Schizosaccharomyces pombe SPAPYUK71.03c Uncharacterized protein PYUK71.03c [Q9UT00]

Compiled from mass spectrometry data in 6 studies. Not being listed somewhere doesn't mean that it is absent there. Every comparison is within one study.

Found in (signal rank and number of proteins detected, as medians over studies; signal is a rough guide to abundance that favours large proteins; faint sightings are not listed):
* cultured cells; rank 590 of 1800 (4 studies, 550 to 690)

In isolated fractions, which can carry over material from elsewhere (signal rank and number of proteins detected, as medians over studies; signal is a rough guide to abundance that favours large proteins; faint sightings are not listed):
* cultured cells, culture medium; rank 630 of 2800 (1 study)

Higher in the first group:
* phosphate-free medium for 8 h vs before starvation — Schizosaccharomyces pombe whole-cell lysates — 1.7x
* phosphate-free medium for 12 h vs before starvation — Schizosaccharomyces pombe whole-cell lysates — 1.9x
* phosphate-free medium for 24 h vs before starvation — Schizosaccharomyces pombe whole-cell lysates — 2.1x